Title: Thimet oligopeptidase 1 (thop1) in Xenopus tropicalis [A0A6I8RZI0]

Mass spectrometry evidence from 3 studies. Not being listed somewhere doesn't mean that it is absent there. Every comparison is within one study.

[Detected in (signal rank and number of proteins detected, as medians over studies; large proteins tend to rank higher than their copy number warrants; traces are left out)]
- embryo	no. 140 of 1900 (1 study)
- toe tip	no. 780 of 2300 (1 study)
- toe tip with claw	no. 1000 of 2100 (1 study)
- back skin	no. 1100 of 2100 (1 study)

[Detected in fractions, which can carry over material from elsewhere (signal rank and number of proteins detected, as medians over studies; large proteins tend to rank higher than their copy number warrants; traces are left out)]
- skin, stratum corneum	no. 81 of 1200 (1 study)

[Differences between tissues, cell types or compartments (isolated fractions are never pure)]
- clawless outer toe tips vs back skin, in Xenopus tropicalis: 2.5x higher (n=3)